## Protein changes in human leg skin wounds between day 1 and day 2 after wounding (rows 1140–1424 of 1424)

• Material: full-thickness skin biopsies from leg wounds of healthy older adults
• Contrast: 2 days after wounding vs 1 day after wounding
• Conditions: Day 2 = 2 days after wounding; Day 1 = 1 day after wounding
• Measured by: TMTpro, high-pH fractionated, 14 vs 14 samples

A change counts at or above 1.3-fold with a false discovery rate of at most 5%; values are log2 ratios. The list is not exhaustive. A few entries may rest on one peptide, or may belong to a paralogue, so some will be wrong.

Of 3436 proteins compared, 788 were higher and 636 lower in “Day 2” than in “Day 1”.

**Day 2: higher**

| Gene | Protein | Log2 ratio | Consistent replicates | q |
| --- | --- | --- | --- | --- |
| ETF1 | Eukaryotic peptide chain release factor subunit 1 | +0.5 | 11/14 | 0.0006 |
| ODR4 | Protein odr-4 homolog | +0.5 | 8/9 | 0.01 |
| NRBP1 | Nuclear receptor-binding protein | +0.5 | 11/14 | 0.0008 |
| COPB1 | Coatomer subunit beta | +0.5 | 14/14 | 5e-08 |
| EIF3C | Eukaryotic translation initiation factor 3 subunit C | +0.5 | 14/14 | 1e-08 |
| ANXA11 | Annexin A11 | +0.5 | 14/14 | 1e-05 |
| G3BP2 | Ras GTPase-activating protein-binding protein 2 | +0.5 | 13/14 | 0.002 |
| MARK2 | Serine/threonine-protein kinase MARK2 | +0.5 | 9/10 | 0.009 |
| TNFAIP2 | Tumor necrosis factor alpha-induced protein 2 | +0.5 | 13/14 | 0.0003 |
| ITIH4 | Inter-alpha-trypsin inhibitor heavy chain H4 | +0.5 | 14/14 | 3e-06 |
| IGHV3-16 | Probable non-functional immunoglobulin heavy variable 3-16 | +0.5 | 10/10 | 0.001 |
| MICAL1 | [F-actin]-monooxygenase MICAL1 | +0.5 | 12/14 | 8e-05 |
| S100A2 | Protein S100-A2 | +0.5 | 12/14 | 0.009 |
| CAB39 | Calcium-binding protein 39 | +0.5 | 14/14 | 4e-07 |
| STAT5B | Signal transducer and activator of transcription 5B | +0.5 | 8/9 | 0.0002 |
| SEL1L | Protein sel-1 homolog 1 | +0.5 | 12/14 | 0.002 |
| IGHV3-64D | Immunoglobulin heavy variable 3-64D | +0.5 | 11/14 | 0.002 |
| NDUFS2 | NADH dehydrogenase [ubiquinone] iron-sulfur protein 2, mitochondrial | +0.5 | 12/14 | 0.0005 |
| EIF3M | Eukaryotic translation initiation factor 3 subunit M | +0.5 | 13/14 | 2e-05 |
| DYNC1LI1 | Cytoplasmic dynein 1 light intermediate chain 1 | +0.5 | 8/9 | 0.0002 |
| PLG | Plasminogen | +0.5 | 14/14 | 6e-05 |
| GNPDA2 | Glucosamine-6-phosphate deaminase 2 | +0.5 | 11/14 | 0.001 |
| PZP | Pregnancy zone protein | +0.5 | 7/9 | 0.02 |
| SLC27A3 | Long-chain fatty acid transport protein 3 | +0.5 | 8/9 | 0.02 |
| MRI1 | Methylthioribose-1-phosphate isomerase | +0.5 | 12/14 | 0.0003 |
| AMPD2 | AMP deaminase 2 | +0.5 | 13/14 | 0.0006 |
| TPMT | Thiopurine S-methyltransferase | +0.5 | 9/9 | 0.007 |
| LUC7L3 | Luc7-like protein 3 | +0.5 | 14/14 | 2e-05 |
| STK26 | Serine/threonine-protein kinase 26 | +0.5 | 9/9 | 0.0009 |
| NDRG3 | Protein NDRG3 | +0.5 | 13/14 | 0.008 |
| CRAT | Carnitine O-acetyltransferase | +0.5 | 7/9 | 0.02 |
| QNG1 | Queuosine 5'-phosphate N-glycosylase/hydrolase | +0.5 | 13/14 | 0.0003 |
| GBP2 | Guanylate-binding protein 2 | +0.5 | 11/14 | 0.001 |
| STX3 | Syntaxin-3 | +0.5 | 9/10 | 0.002 |
| NHLRC2 | NHL repeat-containing protein 2 | +0.5 | 11/14 | 0.005 |
| DIP2B | Disco-interacting protein 2 homolog B | +0.5 | 14/14 | 3e-05 |
| SIRPB1 | Signal-regulatory protein beta-1 isoform 3 | +0.5 | 12/14 | 0.001 |
| PFAS | Phosphoribosylformylglycinamidine synthase | +0.5 | 13/14 | 6e-05 |
| XRN2 | 5'-3' exoribonuclease 2 | +0.5 | 11/14 | 0.003 |
| EIF3J | Eukaryotic translation initiation factor 3 subunit J | +0.5 | 14/14 | 5e-06 |
| PTPN12 | Tyrosine-protein phosphatase non-receptor type 12 | +0.5 | 13/14 | 0.0002 |
| IFIT1 | Antiviral innate immune response effector IFIT1 | +0.5 | 9/9 | 0.007 |
| RIPK1 | Receptor-interacting serine/threonine-protein kinase 1 | +0.5 | 8/9 | 0.002 |
| PRKG1 | cGMP-dependent protein kinase 1 | +0.5 | 13/14 | 0.01 |
| APOL1 | Apolipoprotein L1 | +0.5 | 11/14 | 0.01 |
| USP9X | Ubiquitin carboxyl-terminal hydrolase 9X | +0.5 | 14/14 | 0.0001 |
| SLC25A3 | Solute carrier family 25 member 3 | +0.5 | 12/14 | 0.008 |
| NDUFA4 | Cytochrome c oxidase subunit NDUFA4 | +0.5 | 10/14 | 0.007 |
| KPNA3 | Importin subunit alpha-4 | +0.5 | 12/14 | 0.003 |
| RAB11B | Ras-related protein Rab-11B | +0.5 | 14/14 | 2e-09 |
| ANGPTL2 | Angiopoietin-related protein 2 | +0.5 | 9/10 | 0.004 |
| NUP93 | Nuclear pore complex protein Nup93 | +0.5 | 14/14 | 7e-08 |
| ATP5MG | ATP synthase F(0) complex subunit g, mitochondrial | +0.5 | 12/14 | 0.001 |
| BROX | BRO1 domain-containing protein BROX | +0.5 | 10/10 | 0.001 |
| AP1M1 | AP-1 complex subunit mu-1 | +0.5 | 13/14 | 0.0001 |
| VAMP7 | Vesicle-associated membrane protein 7 | +0.5 | 9/10 | 0.008 |
| TLN1 | Talin-1 | +0.5 | 14/14 | 3e-06 |
| HSD17B4 | Peroxisomal multifunctional enzyme type 2 | +0.5 | 14/14 | 6e-07 |
| RRAS2 | Ras-related protein R-Ras2 | +0.5 | 11/14 | 0.002 |
| SPCS3 | Signal peptidase complex subunit 3 | +0.5 | 8/9 | 0.002 |
| SQSTM1 | Sequestosome-1 | +0.5 | 14/14 | 2e-05 |
| ADSS2 | Adenylosuccinate synthetase isozyme 2 | +0.5 | 14/14 | 0.0001 |
| PBXIP1 | Pre-B-cell leukemia transcription factor-interacting protein 1 | +0.5 | 8/9 | 0.003 |
| VPS33A | Vacuolar protein sorting-associated protein 33A | +0.5 | 12/14 | 0.003 |
| IL16 | Pro-interleukin-16 | +0.5 | 12/14 | 0.004 |
| SGCD | Delta-sarcoglycan | +0.5 | 8/9 | 0.02 |
| STAM2 | Signal transducing adapter molecule 2 | +0.5 | 13/14 | 5e-05 |
| F13B | Coagulation factor XIII B chain | +0.5 | 14/14 | 6e-05 |
| COPG1 | Coatomer subunit gamma-1 | +0.5 | 14/14 | 9e-06 |
| RAB13 | Ras-related protein Rab-13 | +0.5 | 9/9 | 0.0003 |
| M6PR | Cation-dependent mannose-6-phosphate receptor | +0.5 | 13/14 | 0.004 |
| SERPINB2 | Plasminogen activator inhibitor 2 | +0.5 | 14/14 | 2e-06 |
| PCK2 | Phosphoenolpyruvate carboxykinase [GTP], mitochondrial | +0.5 | 14/14 | 0.0002 |
| CSPG4 | Chondroitin sulfate proteoglycan 4 | +0.5 | 14/14 | 4e-05 |
| NUP160 | Nuclear pore complex protein Nup160 | +0.5 | 12/14 | 0.003 |
| ASPH | Aspartyl/asparaginyl beta-hydroxylase | +0.5 | 13/14 | 0.0007 |
| MAP2K1 | Dual specificity mitogen-activated protein kinase kinase 1 | +0.5 | 8/9 | 0.004 |
| CCS | Copper chaperone for superoxide dismutase | +0.5 | 12/14 | 0.0008 |
| ECPAS | Proteasome adapter and scaffold protein ECM29 | +0.5 | 12/14 | 0.0007 |
| ALDH18A1 | Delta-1-pyrroline-5-carboxylate synthase | +0.5 | 13/14 | 0.0002 |
| GCN1 | Stalled ribosome sensor GCN1 | +0.5 | 14/14 | 6e-06 |
| ADAM10 | Disintegrin and metalloproteinase domain-containing protein 10 | +0.5 | 9/9 | 0.001 |
| MAGT1 | Dolichyl-diphosphooligosaccharide--protein glycosyltransferase subunit MAGT1 | +0.5 | 8/9 | 0.02 |
| DST | Dystonin | +0.5 | 14/14 | 5e-06 |
| MTURN | Maturin | +0.5 | 12/14 | 0.006 |
| PSMB9 | Proteasome subunit beta type-9 | +0.5 | 14/14 | 4e-06 |
| QARS1 | Glutamine--tRNA ligase | +0.5 | 14/14 | 2e-07 |
| LAMTOR1 | Ragulator complex protein LAMTOR1 | +0.4 | 13/14 | 0.0005 |
| GPS1 | COP9 signalosome complex subunit 1 | +0.4 | 14/14 | 0.0004 |
| HMGCS1 | Hydroxymethylglutaryl-CoA synthase, cytoplasmic | +0.4 | 11/14 | 0.01 |
| ANKHD1 | Ankyrin repeat and KH domain-containing protein 1 | +0.4 | 13/14 | 0.0009 |
| HSD17B12 | Very-long-chain 3-oxoacyl-CoA reductase | +0.4 | 13/14 | 0.0003 |
| VPS18 | Vacuolar protein sorting-associated protein 18 homolog | +0.4 | 14/14 | 2e-06 |
| COPS5 | COP9 signalosome complex subunit 5 | +0.4 | 11/14 | 0.003 |
| SAA4 | Serum amyloid A-4 protein | +0.4 | 12/14 | 0.02 |
| SLC25A6 | ADP/ATP translocase 3 | +0.4 | 13/14 | 0.0007 |
| TBL1XR1 | F-box-like/WD repeat-containing protein TBL1XR1 | +0.4 | 13/14 | 0.004 |
| USP15 | Ubiquitin carboxyl-terminal hydrolase 15 | +0.4 | 14/14 | 8e-06 |
| CDC42 | Cell division control protein 42 homolog | +0.4 | 13/14 | 0.004 |
| SYPL1 | Synaptophysin-like protein 1 | +0.4 | 14/14 | 0.0001 |
| RRAGC | Ras-related GTP-binding protein C | +0.4 | 13/14 | 0.002 |
| MT-ATP6 | ATP synthase F(0) complex subunit a | +0.4 | 13/14 | 0.0004 |
| CAD | Multifunctional protein CAD | +0.4 | 12/14 | 0.0003 |
| DHRS1 | Dehydrogenase/reductase SDR family member 1 | +0.4 | 14/14 | 5e-05 |
| CFHR5 | Complement factor H-related protein 5 | +0.4 | 14/14 | 5e-05 |
| GYS1 | Glycogen [starch] synthase, muscle | +0.4 | 14/14 | 0.0006 |
| UBR4 | E3 ubiquitin-protein ligase UBR4 | +0.4 | 13/14 | 0.0006 |
| SF3B1 | Splicing factor 3B subunit 1 | +0.4 | 13/14 | 2e-05 |
| ICAM1 | Intercellular adhesion molecule 1 | +0.4 | 14/14 | 9e-07 |
| ACAA1 | 3-ketoacyl-CoA thiolase, peroxisomal | +0.4 | 14/14 | 1e-05 |
| PRMT1 | Protein arginine N-methyltransferase 1 | +0.4 | 14/14 | 1e-05 |
| SLFN5 | Schlafen family member 5 | +0.4 | 14/14 | 5e-05 |
| PPME1 | Protein phosphatase methylesterase 1 | +0.4 | 13/14 | 0.0003 |
| CA13 | Carbonic anhydrase 13 | +0.4 | 8/10 | 0.03 |
| SF3B3 | Splicing factor 3B subunit 3 | +0.4 | 14/14 | 9e-07 |
| FCGR2C | Low affinity immunoglobulin gamma Fc region receptor II-c | +0.4 | 13/14 | 0.0007 |
| SF3B5 | Splicing factor 3B subunit 5 | +0.4 | 12/14 | 0.004 |
| SELENOF | Selenoprotein F | +0.4 | 12/14 | 0.003 |
| GNS | N-acetylglucosamine-6-sulfatase | +0.4 | 14/14 | 0.0001 |
| NXF1 | Nuclear RNA export factor 1 | +0.4 | 7/9 | 0.05 |
| CDIPT | CDP-diacylglycerol--inositol 3-phosphatidyltransferase | +0.4 | 9/10 | 0.009 |
| TECR | Very-long-chain enoyl-CoA reductase | +0.4 | 13/14 | 0.0009 |
| APPL2 | DCC-interacting protein 13-beta | +0.4 | 11/14 | 0.03 |
| FN3K | Fructosamine-3-kinase | +0.4 | 9/10 | 0.001 |
| PPT1 | Palmitoyl-protein thioesterase 1 | +0.4 | 9/10 | 0.01 |
| TIA1 | Cytotoxic granule associated RNA binding protein TIA1 | +0.4 | 7/9 | 0.04 |
| ENDOD1 | Endonuclease domain-containing 1 protein | +0.4 | 14/14 | 3e-05 |
| RHEB | GTP-binding protein Rheb | +0.4 | 14/14 | 9e-05 |
| VDAC1 | Non-selective voltage-gated ion channel VDAC1 | +0.4 | 13/14 | 0.0003 |
| LMNB1 | Lamin-B1 | +0.4 | 14/14 | 4e-06 |
| FAH | Fumarylacetoacetase | +0.4 | 13/14 | 0.003 |
| NUP62 | Nuclear pore glycoprotein p62 | +0.4 | 14/14 | 6e-06 |
| ALDH1L2 | Mitochondrial 10-formyltetrahydrofolate dehydrogenase | +0.4 | 14/14 | 6e-05 |
| RAB27B | Ras-related protein Rab-27B | +0.4 | 12/14 | 0.002 |
| CD55 | Complement decay-accelerating factor | +0.4 | 12/14 | 0.005 |
| PPP3CB | Serine/threonine-protein phosphatase 2B catalytic subunit beta isoform | +0.4 | 10/10 | 0.005 |
| ARF5 | ADP-ribosylation factor 5 | +0.4 | 12/14 | 0.0003 |
| SHC1 | SHC-transforming protein 1 | +0.4 | 14/14 | 0.0003 |
| MYO18A | Unconventional myosin-XVIIIa | +0.4 | 14/14 | 5e-05 |
| TRAP1 | Heat shock protein 75 kDa, mitochondrial | +0.4 | 13/14 | 5e-05 |
| PLAA | Phospholipase A-2-activating protein | +0.4 | 12/14 | 0.0005 |
| TRADD | Tumor necrosis factor receptor type 1-associated DEATH domain protein | +0.4 | 9/9 | 0.003 |
| PSME2 | Proteasome activator complex subunit 2 | +0.4 | 13/14 | 0.0003 |
| MATN2 | Matrilin-2 | +0.4 | 9/10 | 0.0005 |
| STAT3 | Signal transducer and activator of transcription 3 | +0.4 | 14/14 | 3e-05 |
| PLOD2 | Procollagen-lysine,2-oxoglutarate 5-dioxygenase 2 | +0.4 | 8/9 | 0.04 |
| PDZK1IP1 | PDZK1-interacting protein 1 | +0.4 | 9/10 | 0.007 |
| PDP1 | [Pyruvate dehydrogenase [acetyl-transferring]]-phosphatase 1, mitochondrial | +0.4 | 11/14 | 0.02 |
| STX12 | Syntaxin-12 | +0.4 | 14/14 | 2e-05 |
| TMOD1 | Tropomodulin-1 | +0.4 | 11/14 | 0.03 |
| HLA-DPB1 | HLA class II histocompatibility antigen, DP beta 1 chain | +0.4 | 8/9 | 0.03 |
| ESYT2 | Extended synaptotagmin-2 | +0.4 | 13/14 | 0.002 |
| RBM42 | RNA-binding protein 42 | +0.4 | 9/10 | 0.003 |
| SPR | Sepiapterin reductase | +0.4 | 9/10 | 0.009 |
| EIF3A | Eukaryotic translation initiation factor 3 subunit A | +0.4 | 14/14 | 5e-06 |
| ATP2B4 | Plasma membrane calcium-transporting ATPase 4 | +0.4 | 14/14 | 4e-05 |
| GOLGA2 | Golgin subfamily A member 2 | +0.4 | 13/14 | 0.0004 |
| DDX39A | ATP-dependent RNA helicase DDX39A | +0.4 | 11/14 | 0.005 |
| IGLV1-44 | Immunoglobulin lambda variable 1-44 | +0.4 | 12/14 | 0.002 |
| UNC45A | Protein unc-45 homolog A | +0.4 | 14/14 | 0.001 |
| GOLGB1 | Golgin subfamily B member 1 | +0.4 | 14/14 | 0.0004 |
| SLC3A2 | Amino acid transporter heavy chain SLC3A2 | +0.4 | 11/14 | 0.003 |
| H2BC20P | Putative histone H2B type 2-C | +0.4 | 9/9 | 0.01 |
| DLAT | Dihydrolipoyllysine-residue acetyltransferase component of pyruvate dehydrogenase complex, mitochondrial | +0.4 | 13/14 | 0.001 |
| SUN2 | SUN domain-containing protein 2 | +0.4 | 13/14 | 8e-05 |
| DDT | D-dopachrome decarboxylase | +0.4 | 12/14 | 0.01 |
| IFIT3 | Interferon-induced protein with tetratricopeptide repeats 3 | +0.4 | 11/14 | 0.002 |
| ITGA5 | Integrin alpha-5 | +0.4 | 10/14 | 0.007 |
| DCK | Deoxycytidine kinase | +0.4 | 8/9 | 0.005 |
| NCEH1 | Neutral cholesterol ester hydrolase 1 | +0.4 | 12/14 | 0.02 |
| ADGRE5 | Adhesion G protein-coupled receptor E5 | +0.4 | 14/14 | 0.0007 |
| BLTP3A | Bridge-like lipid transfer protein family member 3A | +0.4 | 8/10 | 0.006 |
| RAB8A | Ras-related protein Rab-8A | +0.4 | 14/14 | 0.0002 |
| GNL3 | Guanine nucleotide-binding protein-like 3 | +0.4 | 14/14 | 0.006 |
| FAF2 | FAS-associated factor 2 | +0.4 | 11/14 | 0.007 |
| EPPK1 | Epiplakin | +0.4 | 12/14 | 0.005 |
| GNPNAT1 | Glucosamine 6-phosphate N-acetyltransferase | +0.4 | 10/14 | 0.03 |
| VAMP3 | Vesicle-associated membrane protein 3 | +0.4 | 13/14 | 0.0001 |
| DDX5 | Probable ATP-dependent RNA helicase DDX5 | +0.4 | 13/14 | 8e-05 |
| PRKAB1 | 5'-AMP-activated protein kinase subunit beta-1 | +0.4 | 9/9 | 0.006 |
| LMAN2 | Vesicular integral-membrane protein VIP36 | +0.4 | 13/14 | 0.001 |
| F9 | Coagulation factor IX | +0.4 | 8/9 | 0.02 |
| CAP2 | Adenylyl cyclase-associated protein 2 | +0.4 | 14/14 | 0.003 |
| UBQLN4 | Ubiquilin-4 | +0.4 | 10/10 | 0.007 |
| HSPH1 | Heat shock protein 105 kDa | +0.4 | 14/14 | 2e-06 |
| SNRNP200 | U5 small nuclear ribonucleoprotein 200 kDa helicase | +0.4 | 14/14 | 1e-06 |
| COPE | Coatomer subunit epsilon | +0.4 | 13/14 | 8e-05 |
| XPO1 | Exportin-1 | +0.4 | 14/14 | 1e-05 |
| CARS1 | Cysteine--tRNA ligase, cytoplasmic | +0.4 | 13/14 | 0.004 |
| IGLV5-39 | Immunoglobulin lambda variable 5-39 | +0.4 | 10/14 | 0.03 |
| ITGA1 | Integrin alpha-1 | +0.4 | 10/14 | 0.04 |
| WDFY1 | WD repeat and FYVE domain-containing protein 1 | +0.4 | 13/14 | 0.003 |
| DSP | Desmoplakin | +0.4 | 11/14 | 0.005 |
| PRXL2A | Peroxiredoxin-like 2A | +0.4 | 11/14 | 0.03 |
| DPP3 | Dipeptidyl peptidase 3 | +0.4 | 13/14 | 7e-05 |
| VPS11 | Vacuolar protein sorting-associated protein 11 homolog | +0.4 | 8/9 | 0.03 |
| PSMD11 | 26S proteasome non-ATPase regulatory subunit 11 | +0.4 | 14/14 | 9e-07 |
| ATP6V1H | V-type proton ATPase subunit H | +0.4 | 13/14 | 0.0004 |
| HMBS | Porphobilinogen deaminase | +0.4 | 11/14 | 0.006 |
| NUP107 | Nuclear pore complex protein Nup107 | +0.4 | 13/14 | 0.002 |
| LRSAM1 | E3 ubiquitin-protein ligase LRSAM1 | +0.4 | 8/9 | 0.005 |
| SPCS2 | Signal peptidase complex subunit 2 | +0.4 | 14/14 | 6e-05 |
| KRT1 | Keratin, type II cytoskeletal 1 | +0.4 | 10/14 | 0.04 |
| PSMD1 | 26S proteasome non-ATPase regulatory subunit 1 | +0.4 | 14/14 | 1e-06 |
| VPS13C | Intermembrane lipid transfer protein VPS13C | +0.4 | 12/14 | 0.0007 |
| GOLPH3 | Golgi phosphoprotein 3 | +0.4 | 8/9 | 0.005 |
| CYB5R3 | NADH-cytochrome b5 reductase 3 | +0.4 | 11/14 | 0.02 |
| SCARB2 | Lysosome membrane protein 2 | +0.4 | 13/14 | 0.0006 |
| MAOB | Amine oxidase [flavin-containing] B | +0.4 | 10/14 | 0.03 |
| NECTIN1 | Nectin-1 | +0.4 | 11/14 | 0.004 |
| IVL | Involucrin | +0.4 | 11/14 | 0.004 |
| C1QA | Complement C1q subcomponent subunit A | +0.4 | 12/14 | 0.01 |
| EEF1E1 | Eukaryotic translation elongation factor 1 epsilon-1 | +0.4 | 11/14 | 0.007 |
| PRPF8 | Pre-mRNA-processing-splicing factor 8 | +0.4 | 12/14 | 0.0007 |
| BAG6 | Large proline-rich protein BAG6 | +0.4 | 14/14 | 2e-05 |
| CUL3 | Cullin-3 | +0.4 | 14/14 | 0.0003 |
| PUS7 | Pseudouridylate synthase 7 homolog | +0.4 | 8/9 | 0.02 |
| ARL1 | ADP-ribosylation factor-like protein 1 | +0.4 | 13/14 | 0.0002 |

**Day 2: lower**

| Gene | Description | Log2 ratio | Consistent replicates | q |
| --- | --- | --- | --- | --- |
| ALDH9A1 | 4-trimethylaminobutyraldehyde dehydrogenase | -0.4 | 12/14 | 0.0003 |
| BLMH | Bleomycin hydrolase | -0.4 | 13/14 | 0.0007 |
| FDXR | NADPH:adrenodoxin oxidoreductase, mitochondrial | -0.4 | 7/9 | 0.02 |
| PACSIN2 | Protein kinase C and casein kinase substrate in neurons protein 2 | -0.4 | 14/14 | 6e-05 |
| NAXE | NAD(P)H-hydrate epimerase | -0.4 | 13/14 | 0.0003 |
| EFEMP1 | EGF-containing fibulin-like extracellular matrix protein 1 | -0.4 | 13/14 | 0.0001 |
| ZNF207 | BUB3-interacting and GLEBS motif-containing protein ZNF207 | -0.4 | 14/14 | 1e-05 |
| EIF3G | Eukaryotic translation initiation factor 3 subunit G | -0.4 | 10/14 | 0.006 |
| COA6 | Cytochrome c oxidase assembly factor 6 homolog | -0.4 | 10/14 | 0.02 |
| TBCA | Tubulin-specific chaperone A | -0.4 | 14/14 | 6e-05 |
| DNAJB1 | DnaJ homolog subfamily B member 1 | -0.4 | 14/14 | 5e-05 |
| ADD3 | Gamma-adducin | -0.4 | 14/14 | 3e-06 |
| MRC2 | C-type mannose receptor 2 | -0.4 | 13/14 | 0.002 |
| BIN1 | Myc box-dependent-interacting protein 1 | -0.4 | 11/14 | 0.004 |
| SNRNP70 | U1 small nuclear ribonucleoprotein 70 kDa | -0.4 | 12/14 | 0.0004 |
| U2AF1 | Splicing factor U2AF 35 kDa subunit | -0.4 | 13/14 | 2e-05 |
| FUBP1 | Far upstream element-binding protein 1 | -0.4 | 13/14 | 2e-05 |
| TXN2 | Thioredoxin, mitochondrial | -0.4 | 11/14 | 0.005 |
| GSTM2 | Glutathione S-transferase Mu 2 | -0.4 | 11/14 | 0.001 |
| LGALSL | Galectin-related protein | -0.4 | 11/14 | 0.0004 |
| HP1BP3 | Heterochromatin protein 1-binding protein 3 | -0.4 | 14/14 | 2e-05 |
| EIF5 | Eukaryotic translation initiation factor 5 | -0.4 | 10/14 | 0.0007 |
| SNX3 | Sorting nexin-3 | -0.4 | 14/14 | 0.0001 |
| NDUFV3 | NADH dehydrogenase [ubiquinone] flavoprotein 3, mitochondrial | -0.4 | 8/10 | 0.01 |
| DYNLL2 | Dynein light chain 2, cytoplasmic | -0.4 | 14/14 | 0.01 |
| RPL13 | Large ribosomal subunit protein eL13 | -0.4 | 13/14 | 0.003 |
| HNRNPK | Heterogeneous nuclear ribonucleoprotein K | -0.4 | 13/14 | 8e-06 |
| EIF5A | Eukaryotic translation initiation factor 5A-1 | -0.4 | 12/14 | 0.003 |
| SLURP2 | Secreted Ly-6/uPAR domain-containing protein 2 | -0.4 | 13/14 | 0.004 |
| AKR1C2 | Aldo-keto reductase family 1 member C2 | -0.4 | 10/14 | 0.01 |
| GABPA | GA-binding protein alpha chain | -0.4 | 13/14 | 0.02 |
| RPA1 | Replication protein A 70 kDa DNA-binding subunit | -0.4 | 13/14 | 3e-05 |
| TCOF1 | Treacle protein | -0.4 | 13/14 | 0.0007 |
| TUFT1 | Tuftelin | -0.4 | 10/10 | 0.0003 |
| CORO1B | Coronin-1B | -0.4 | 14/14 | 3e-07 |
| MYL6 | Myosin light polypeptide 6 | -0.4 | 12/14 | 0.004 |
| EZR | Ezrin | -0.4 | 14/14 | 3e-05 |
| HMGN3 | High mobility group nucleosome-binding domain-containing protein 3 | -0.4 | 8/9 | 0.01 |
| BAG3 | BAG family molecular chaperone regulator 3 | -0.4 | 13/14 | 0.0003 |
| AMBP | Protein AMBP | -0.4 | 12/14 | 0.0001 |
| DCTN2 | Dynactin subunit 2 | -0.4 | 14/14 | 4e-06 |
| PGK1 | Phosphoglycerate kinase 1 | -0.4 | 13/14 | 0.0009 |
| LIMCH1 | LIM and calponin homology domains-containing protein 1 | -0.4 | 12/14 | 0.001 |
| XRCC6 | X-ray repair cross-complementing protein 6 | -0.4 | 14/14 | 1e-06 |
| ELAVL1 | ELAV-like protein 1 | -0.4 | 13/14 | 0.0002 |
| TNKS1BP1 | 182 kDa tankyrase-1-binding protein | -0.4 | 11/14 | 0.0003 |
| HNRNPA2B1 | Heterogeneous nuclear ribonucleoproteins A2/B1 | -0.4 | 13/14 | 6e-05 |
| IGKV3D-20 | Immunoglobulin kappa variable 3D-20 | -0.4 | 12/14 | 0.03 |
| TIMP2 | Metalloproteinase inhibitor 2 | -0.4 | 11/14 | 0.003 |
| SNRPA | U1 small nuclear ribonucleoprotein A | -0.4 | 12/14 | 0.01 |
| NUCB2 | Nucleobindin-2 | -0.4 | 12/14 | 0.0007 |
| PSAP | Prosaposin | -0.4 | 10/14 | 0.02 |
| NDRG2 | Protein NDRG2 | -0.4 | 14/14 | 0.0002 |
| SOS1 | Son of sevenless homolog 1 | -0.4 | 12/14 | 0.02 |
| BAIAP2 | BAR/IMD domain-containing adapter protein 2 | -0.4 | 10/14 | 0.01 |
| PSMB7 | Proteasome subunit beta type-7 | -0.4 | 12/14 | 0.0001 |
| BABAM1 | BRISC and BRCA1-A complex member 1 | -0.4 | 8/9 | 0.02 |
| RBBP9 | Serine hydrolase RBBP9 | -0.4 | 14/14 | 0.0004 |
| PTK7 | Inactive tyrosine-protein kinase 7 | -0.4 | 13/14 | 0.001 |
| PTGES3 | Prostaglandin E synthase 3 | -0.4 | 12/14 | 0.002 |
| RNF114 | E3 ubiquitin-protein ligase RNF114 | -0.4 | 13/14 | 0.0001 |
| NEXN | Nexilin | -0.4 | 14/14 | 0.0002 |
| ANXA2 | Annexin A2 | -0.4 | 12/14 | 0.003 |
| HNRNPA3 | Heterogeneous nuclear ribonucleoprotein A3 | -0.4 | 13/14 | 9e-05 |
| BZW2 | eIF5-mimic protein 1 | -0.4 | 9/9 | 0.008 |
| ZC3H4 | Zinc finger CCCH domain-containing protein 4 | -0.4 | 10/14 | 0.004 |
| FKBP9 | Peptidyl-prolyl cis-trans isomerase FKBP9 | -0.4 | 12/14 | 0.002 |